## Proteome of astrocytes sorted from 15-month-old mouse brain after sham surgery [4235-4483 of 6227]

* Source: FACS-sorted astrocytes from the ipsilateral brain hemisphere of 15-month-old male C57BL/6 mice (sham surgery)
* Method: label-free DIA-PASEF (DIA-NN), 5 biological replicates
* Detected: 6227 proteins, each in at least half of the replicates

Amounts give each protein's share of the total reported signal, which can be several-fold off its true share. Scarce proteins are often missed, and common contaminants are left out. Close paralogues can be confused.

| Rank | Gene | Name | Abundance (ppm) |
| --- | --- | --- | --- |
| 4235 | Exosc2 | Exosome complex component RRP4 | 18 |
| 4236 | Amfr | E3 ubiquitin-protein ligase AMFR | 18 |
| 4237 | Pex11b | Peroxisomal membrane protein 11B | 18 |
| 4238 | Ddo | D-aspartate oxidase | 18 |
| 4239 | Mrpl4 | Large ribosomal subunit protein uL4m | 18 |
| 4240 | Vps52 | Vacuolar protein sorting-associated protein 52 homolog | 18 |
| 4241 | Cdc42bpb | Serine/threonine-protein kinase MRCK beta | 18 |
| 4242 | Gsap | Gamma-secretase-activating protein | 18 |
| 4243 | Smarcal1 | SWI/SNF-related matrix-associated actin-dependent regulator of chromatin subfamily A-like protein 1 | 18 |
| 4244 | Smim12 | Small integral membrane protein 12 | 18 |
| 4245 | Rabep2 | Rab GTPase-binding effector protein 2 | 18 |
| 4246 | Pigg | Phosphatidylinositol glycan anchor biosynthesis, class G | 18 |
| 4247 | Decr2 | Peroxisomal 2,4-dienoyl-CoA reductase [(3E)-enoyl-CoA-producing] | 18 |
| 4248 | Tfdp1 | Transcription factor Dp-1 | 18 |
| 4249 | Ptbp3 | Polypyrimidine tract-binding protein 3 | 18 |
| 4250 | Gnl3 | Guanine nucleotide-binding protein-like 3 | 18 |
| 4251 | Neu1 | Sialidase-1 | 18 |
| 4252 | Copz1 | Coatomer subunit zeta-1 | 17 |
| 4253 | Elmo1 | Engulfment and cell motility protein 1 | 17 |
| 4254 | Rbsn | Rabenosyn-5 | 17 |
| 4255 | Foxk1 | Forkhead box protein K1 | 17 |
| 4256 | Spin1 | Spindlin-1 | 17 |
| 4257 | Tax1bp1 | Tax1-binding protein 1 homolog | 17 |
| 4258 | Pex3 | Peroxisomal biogenesis factor 3 | 17 |
| 4259 | Zc3hav1 | Zinc finger CCCH-type antiviral protein 1 | 17 |
| 4260 | Txndc15 | Thioredoxin domain-containing protein 15 | 17 |
| 4261 | Med1 | Mediator of RNA polymerase II transcription subunit 1 | 17 |
| 4262 | Inpp5k | Inositol polyphosphate 5-phosphatase K | 17 |
| 4263 | Pclo | Protein piccolo | 17 |
| 4264 | Gtf2f1 | General transcription factor IIF subunit 1 | 17 |
| 4265 | Elp2 | Elongator complex protein 2 | 17 |
| 4266 | Med20 | Mediator of RNA polymerase II transcription subunit 20 | 17 |
| 4267 | Ccdc167 | Coiled-coil domain-containing protein 167 | 17 |
| 4268 | Med9 | Mediator of RNA polymerase II transcription subunit 9 | 17 |
| 4269 | Col4a2 | Collagen alpha-2(IV) chain | 17 |
| 4270 | Tecpr2 | Tectonin beta-propeller repeat containing 2 | 17 |
| 4271 | Fzd2 | Frizzled-2 | 17 |
| 4272 | Chd8 | Chromodomain-helicase-DNA-binding protein 8 | 17 |
| 4273 | Prrc2a | Protein PRRC2A | 17 |
| 4274 | Slc12a5 | Solute carrier family 12 member 5 | 17 |
| 4275 | Elovl2 | Very long chain fatty acid elongase 2 | 17 |
| 4276 | Tab1 | TGF-beta-activated kinase 1 and MAP3K7-binding protein 1 | 17 |
| 4277 | Tubgcp3 | Gamma-tubulin complex component 3 | 17 |
| 4278 | Uros | Uroporphyrinogen-III synthase | 17 |
| 4279 | Rfx4 | Transcription factor RFX4 | 17 |
| 4280 | Exoc6b | Exocyst complex component 6B | 17 |
| 4281 | Pgm2l1 | Glucose 1,6-bisphosphate synthase | 17 |
| 4282 | Timm17b | Mitochondrial import inner membrane translocase subunit Tim17-B | 17 |
| 4283 | Gria1 | Glutamate receptor 1 | 17 |
| 4284 | Diaph2 | Protein diaphanous homolog 2 | 17 |
| 4285 | Ocln | Occludin | 17 |
| 4286 | Phf10 | PHD finger protein 10 | 17 |
| 4287 | Dtnbp1 | Dysbindin | 17 |
| 4288 | Ric8a | Chaperone Ric-8A | 17 |
| 4289 | Paxbp1 | PAX3- and PAX7-binding protein 1 | 17 |
| 4290 | Rtkn | Rhotekin | 17 |
| 4291 | Erlin1 | Erlin-1 | 17 |
| 4292 | Zc3h15 | Zinc finger CCCH domain-containing protein 15 | 17 |
| 4293 | Mapk14 | Mitogen-activated protein kinase 14 | 17 |
| 4294 | Lgals3 | Galectin-3 | 17 |
| 4295 | Epb41 | Protein 4.1 | 17 |
| 4296 | Paox | Peroxisomal N(1)-acetyl-spermine/spermidine oxidase | 17 |
| 4297 | Arhgap17 | Rho GTPase-activating protein 17 | 17 |
| 4298 | Ints10 | Integrator complex subunit 10 | 17 |
| 4299 | Dpf2 | Zinc finger protein ubi-d4 | 17 |
| 4300 | Ufsp2 | Ufm1-specific protease 2 | 17 |
| 4301 | Dnaaf6 | Dynein axonemal assembly factor 6 | 17 |
| 4302 | Timp3 | Metalloproteinase inhibitor 3 | 17 |
| 4303 | Gopc | Golgi-associated PDZ and coiled-coil motif-containing protein | 17 |
| 4304 | Eif4e2 | Eukaryotic translation initiation factor 4E type 2 | 17 |
| 4305 | Wdr19 | WD repeat-containing protein 19 | 17 |
| 4306 | Slc8a2 | Sodium/calcium exchanger 2 | 17 |
| 4307 | Gtf2h2 | General transcription factor IIH subunit 2 | 17 |
| 4308 | Gramd1b | Protein Aster-B | 17 |
| 4309 | Clcn3 | H(+)/Cl(-) exchange transporter 3 | 17 |
| 4310 | Zc3h7b | Zinc finger CCCH type containing 7B | 17 |
| 4311 | Aspscr1 | Tether containing UBX domain for GLUT4 | 17 |
| 4312 | Tbc1d24 | TBC1 domain family member 24 | 17 |
| 4313 | Carmil1 | F-actin-uncapping protein LRRC16A | 17 |
| 4314 | Exosc7 | Exosome complex exonuclease RRP42 | 17 |
| 4315 | Ppp1r8 | Nuclear inhibitor of protein phosphatase 1 | 17 |
| 4316 | Sec24a | Protein transport protein Sec24A | 17 |
| 4317 | Rpl37a | Large ribosomal subunit protein eL43 | 17 |
| 4318 | Ablim2 | Actin-binding LIM protein 2 | 17 |
| 4319 | Pggt1b | Geranylgeranyl transferase type-1 subunit beta | 17 |
| 4320 | Fkbp7 | Peptidyl-prolyl cis-trans isomerase FKBP7 | 17 |
| 4321 | Tmtc3 | Protein O-mannosyl-transferase TMTC3 | 17 |
| 4322 | Palld | Palladin | 17 |
| 4323 | H1f10 | H1 histone family, member X | 17 |
| 4324 | Ppm1e | Protein phosphatase 1E | 17 |
| 4325 | Nova2 | RNA-binding protein Nova-2 | 17 |
| 4326 | Fhip2a | FHF complex subunit HOOK interacting protein 2A | 17 |
| 4327 | Plekhb1 | Pleckstrin homology domain-containing family B member 1 | 17 |
| 4328 | Mta3 | Metastasis-associated protein MTA3 | 17 |
| 4329 | Gid4 | Glucose-induced degradation protein 4 homolog | 17 |
| 4330 | Cbl | E3 ubiquitin-protein ligase CBL | 17 |
| 4331 | Cep131 | Centrosomal protein of 131 kDa | 17 |
| 4332 | Cyb5d2 | Neuferricin | 17 |
| 4333 | Naa10 | N-alpha-acetyltransferase 10 | 17 |
| 4334 | Akr1c6 | Estradiol 17 beta-dehydrogenase 5 | 17 |
| 4335 | Ctu2 | Cytoplasmic tRNA 2-thiolation protein 2 | 17 |
| 4336 | Gtf2a2 | Transcription initiation factor IIA subunit 2 | 17 |
| 4337 | Cul1 | Cullin-1 | 17 |
| 4338 | Amdhd2 | N-acetylglucosamine-6-phosphate deacetylase | 17 |
| 4339 | Mif4gd | MIF4G domain-containing protein | 17 |
| 4340 | Sbf2 | Myotubularin-related protein 13 | 17 |
| 4341 | Fbxo22 | F-box only protein 22 | 17 |
| 4342 | Dydc2 | DPY30 domain containing 2 | 17 |
| 4343 | Ift172 | Intraflagellar transport protein 172 homolog | 17 |
| 4344 | Mrpl40 | Large ribosomal subunit protein mL40 | 17 |
| 4345 | Tmed3 | Transmembrane emp24 domain-containing protein 3 | 17 |
| 4346 | Tars3 | Threonine--tRNA ligase 2, cytoplasmic | 17 |
| 4347 | Ckm | Creatine kinase M-type | 17 |
| 4348 | Ppp6r1 | Serine/threonine-protein phosphatase 6 regulatory subunit 1 | 17 |
| 4349 | Utp6 | U3 small nucleolar RNA-associated protein 6 homolog | 17 |
| 4350 | Pkn2 | Serine/threonine-protein kinase N2 | 17 |
| 4351 | Ak7 | Adenylate kinase 7 | 17 |
| 4352 | 2410002F23Rik | RIKEN cDNA 2410002F23 gene | 17 |
| 4353 | Utp15 | U3 small nucleolar RNA-associated protein 15 homolog | 17 |
| 4354 | Tmem230 | Transmembrane protein 230 | 17 |
| 4355 | Smarca4 | SWI/SNF-related matrix-associated actin-dependent regulator of chromatin subfamily A member 4 | 17 |
| 4356 | Ccdc170 | Coiled-coil domain containing 170 | 17 |
| 4357 | Cln5 | Bis(monoacylglycero)phosphate synthase CLN5 | 17 |
| 4358 | Tagln | Transgelin | 17 |
| 4359 | Vti1a | Vesicle transport through interaction with t-SNAREs homolog 1A | 17 |
| 4360 | Ubap1 | Ubiquitin-associated protein 1 | 17 |
| 4361 | Shroom2 | Protein Shroom2 | 17 |
| 4362 | Limk2 | LIM domain kinase 2 | 17 |
| 4363 | Dnai1 | Dynein axonemal intermediate chain 1 | 17 |
| 4364 | Fut11 | GDP-fucose protein O-fucosyltransferase 4 | 17 |
| 4365 | Wdr36 | WD repeat domain 36 | 17 |
| 4366 | Nat8 | N-acetyltransferase 8 | 17 |
| 4367 | Dpy19l3 | Protein C-mannosyl-transferase DPY19L3 | 17 |
| 4368 | Hs2st1 | Heparan sulfate 2-O-sulfotransferase 1 | 17 |
| 4369 | Lgi2 | Leucine-rich repeat LGI family member 2 | 17 |
| 4370 | Ptprj | Receptor-type tyrosine-protein phosphatase eta | 17 |
| 4371 | Vtn | Vitronectin | 17 |
| 4372 | Celsr3 | Cadherin EGF LAG seven-pass G-type receptor 3 | 17 |
| 4373 | Phykpl | 5-phosphohydroxy-L-lysine phospho-lyase | 17 |
| 4374 | Hapln1 | Hyaluronan and proteoglycan link protein 1 | 17 |
| 4375 | Saal1 | Protein SAAL1 | 17 |
| 4376 | Smad4 | Mothers against decapentaplegic homolog 4 | 17 |
| 4377 | Vasp | Vasodilator-stimulated phosphoprotein | 17 |
| 4378 | Usp8 | Ubiquitin carboxyl-terminal hydrolase 8 | 17 |
| 4379 | Ints1 | Integrator complex subunit 1 | 17 |
| 4380 | Rbm27 | RNA-binding protein 27 | 17 |
| 4381 | Armc8 | Armadillo repeat-containing protein 8 | 17 |
| 4382 | Trappc8 | Trafficking protein particle complex 8 | 17 |
| 4383 | Hdac5 | Histone deacetylase 5 | 16 |
| 4384 | 5730455P16Rik |  | 16 |
| 4385 | Nacad | NAC-alpha domain-containing protein 1 | 16 |
| 4386 | Pbrm1 | Protein polybromo-1 | 16 |
| 4387 | Smap2 | Stromal membrane-associated protein 2 | 16 |
| 4388 | Exoc3 | Exocyst complex component 3 | 16 |
| 4389 | Iws1 | Protein IWS1 homolog | 16 |
| 4390 | Hal | Histidine ammonia-lyase | 16 |
| 4391 | Josd2 | Josephin-2 | 16 |
| 4392 | Dido1 | Death-inducer obliterator 1 | 16 |
| 4393 | Pctp | Phosphatidylcholine transfer protein | 16 |
| 4394 | Gak | Cyclin-G-associated kinase | 16 |
| 4395 | Wdr91 | WD repeat-containing protein 91 | 16 |
| 4396 | Washc1 | WASH complex subunit 1 | 16 |
| 4397 | Trim12a | Tripartite motif-containing protein 12A | 16 |
| 4398 | Smc5 | Structural maintenance of chromosomes protein 5 | 16 |
| 4399 | Usp25 | Ubiquitin carboxyl-terminal hydrolase 25 | 16 |
| 4400 | Ctcf | Transcriptional repressor CTCF | 16 |
| 4401 | Psmb10 | Proteasome subunit beta type-10 | 16 |
| 4402 | Jcad | Junctional cadherin 5-associated protein | 16 |
| 4403 | Camk1d | Calcium/calmodulin-dependent protein kinase type 1D | 16 |
| 4404 | Dnah5 | Dynein axonemal heavy chain 5 | 16 |
| 4405 | Trim25 | E3 ubiquitin/ISG15 ligase TRIM25 | 16 |
| 4406 | Sowahc | Ankyrin repeat domain-containing protein SOWAHC | 16 |
| 4407 | Olfm1 | Noelin | 16 |
| 4408 | Ap1s2 | AP-1 complex subunit sigma-2 | 16 |
| 4409 | Irgm1 | Immunity-related GTPase family M protein 1 | 16 |
| 4410 | Zfp638 | Zinc finger protein 638 | 16 |
| 4411 | Crybb1 | Beta-crystallin B1 | 16 |
| 4412 | Phlpp1 | PH domain leucine-rich repeat-containing protein phosphatase 1 | 16 |
| 4413 | Stat5b | Signal transducer and activator of transcription 5B | 16 |
| 4414 | Mrto4 | mRNA turnover protein 4 homolog | 16 |
| 4415 | Ccdc134 | Coiled-coil domain-containing protein 134 | 16 |
| 4416 | Arih1 | E3 ubiquitin-protein ligase ARIH1 | 16 |
| 4417 | Sumf1 | Formylglycine-generating enzyme | 16 |
| 4418 | Gtf2a1 | Transcription initiation factor IIA subunit 1 | 16 |
| 4419 | Exoc1 | Exocyst complex component 1 | 16 |
| 4420 | Nars2 | Asparaginyl-tRNA synthetase | 16 |
| 4421 | Tmem126a | Transmembrane protein 126A | 16 |
| 4422 | Rbfox2 | RNA binding protein fox-1 homolog 2 | 16 |
| 4423 | Pdpk1 | 3-phosphoinositide-dependent protein kinase 1 | 16 |
| 4424 | Ikbip | Inhibitor of nuclear factor kappa-B kinase-interacting protein | 16 |
| 4425 | Srbd1 | S1 RNA-binding domain-containing protein 1 | 16 |
| 4426 | Mtcl1 | Microtubule cross-linking factor 1 | 16 |
| 4427 | Use1 | Vesicle transport protein USE1 | 16 |
| 4428 | H2ac21 | Histone H2A type 2-B | 16 |
| 4429 | Patz1 | POZ (BTB) and AT hook-containing zinc finger 1 | 16 |
| 4430 | Rab2b | Ras-related protein Rab-2B | 16 |
| 4431 | Ift56 | Intraflagellar transport protein 56 | 16 |
| 4432 | Adgrl3 | Adhesion G protein-coupled receptor L3 | 16 |
| 4433 | Anapc1 | Anaphase-promoting complex subunit 1 | 16 |
| 4434 | Ca3 | Carbonic anhydrase 3 | 16 |
| 4435 | Mtmr2 | Phosphatidylinositol-3,5-bisphosphate 3-phosphatase MTMR2 | 16 |
| 4436 | Oscp1 | Protein OSCP1 | 16 |
| 4437 | Usp24 | Ubiquitin carboxyl-terminal hydrolase 24 | 16 |
| 4438 | Pomgnt2 | Protein O-linked-mannose beta-1,4-N-acetylglucosaminyltransferase 2 | 16 |
| 4439 | Wdr75 | WD repeat-containing protein 75 | 16 |
| 4440 | Mrpl21 | Large ribosomal subunit protein bL21m | 16 |
| 4441 | Rap1gap2 | Rap1 GTPase-activating protein 2 | 16 |
| 4442 | Rsph1 | Radial spoke head 1 homolog | 16 |
| 4443 | Abca5 | Cholesterol transporter ABCA5 | 16 |
| 4444 | Med4 | Mediator of RNA polymerase II transcription subunit 4 | 16 |
| 4445 | Upp1 | Uridine phosphorylase 1 | 16 |
| 4446 | Tfeb | Transcription factor EB | 16 |
| 4447 | Rpl35 | Large ribosomal subunit protein uL29 | 16 |
| 4448 | Fcsk | L-fucose kinase | 16 |
| 4449 | Scn2b | Sodium channel regulatory subunit beta-2 | 16 |
| 4450 | Tmem168 | Transmembrane protein 168 | 16 |
| 4451 | Iap | IgE-binding protein | 16 |
| 4452 | Srcap | Snf2-related CREBBP activator protein | 16 |
| 4453 | Fxr2 | RNA-binding protein FXR2 | 16 |
| 4454 | Uqcc3 | Ubiquinol-cytochrome-c reductase complex assembly factor 3 | 16 |
| 4455 | Inmt | Indolethylamine N-methyltransferase | 16 |
| 4456 | Gpatch8 | G patch domain-containing protein 8 | 16 |
| 4457 | Senp7 | Sentrin-specific protease 7 | 16 |
| 4458 | Slc9a6 | Sodium/hydrogen exchanger 6 | 16 |
| 4459 | Ctdp1 | RNA polymerase II subunit A C-terminal domain phosphatase | 16 |
| 4460 | Galk2 | N-acetylgalactosamine kinase | 16 |
| 4461 | Srr | Serine racemase | 16 |
| 4462 | Arap1 | Arf-GAP with Rho-GAP domain, ANK repeat and PH domain-containing protein 1 | 16 |
| 4463 | Cactin | Splicing factor Cactin | 16 |
| 4464 | Notch1 | Neurogenic locus notch homolog protein 1 | 16 |
| 4465 | Pum2 | Pumilio homolog 2 | 16 |
| 4466 | Glb1l | Beta-galactosidase-1-like protein | 16 |
| 4467 | Parvb | Beta-parvin | 16 |
| 4468 | Iah1 | Isoamyl acetate-hydrolyzing esterase 1 homolog | 16 |
| 4469 | Cox15 | Heme A synthase COX15 | 16 |
| 4470 | Nrdc | Nardilysin | 16 |
| 4471 | Rbm19 | Probable RNA-binding protein 19 | 16 |
| 4472 | Znf318 | Zinc finger protein 318 | 16 |
| 4473 | Eif2s3y | Eukaryotic translation initiation factor 2 subunit 3, Y-linked | 16 |
| 4474 | Slc25a31 | ADP/ATP translocase 4 | 16 |
| 4475 | Pelo | Protein pelota homolog | 16 |
| 4476 | Pof1b | Protein POF1B | 16 |
| 4477 | Gabrb1 | Gamma-aminobutyric acid receptor subunit beta-1 | 16 |
| 4478 | Larp4b | La-related protein 4B | 16 |
| 4479 | Tmem192 | Transmembrane protein 192 | 16 |
| 4480 | Ddx56 | Probable ATP-dependent RNA helicase DDX56 | 16 |
| 4481 | Slc39a10 | Zinc transporter ZIP10 | 16 |
| 4482 | Ube2r2 | Ubiquitin-conjugating enzyme E2 R2 | 16 |
| 4483 | Ttyh2 | Protein tweety homolog 2 | 16 |